Arabidopsis thaliana ABCC8 ABC transporter C family member 8

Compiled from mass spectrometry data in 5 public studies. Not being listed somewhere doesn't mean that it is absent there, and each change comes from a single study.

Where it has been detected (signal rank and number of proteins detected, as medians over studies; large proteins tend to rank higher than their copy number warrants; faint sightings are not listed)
* root — rank 1800 of 7300 (2 studies, 1000 to 2500)
* leaf epidermis — rank 1300 of 3700 (1 study)
* leaf epidermis (Arabidopsis thaliana with Fusarium graminearum) — rank 1700 of 3600 (1 study)

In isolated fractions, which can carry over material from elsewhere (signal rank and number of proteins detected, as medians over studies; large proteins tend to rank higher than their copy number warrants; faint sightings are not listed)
* root, plasma membrane — rank 520 of 4800 (1 study)
* inflorescence, nuclei-enriched extract — rank 630 of 3200 (1 study)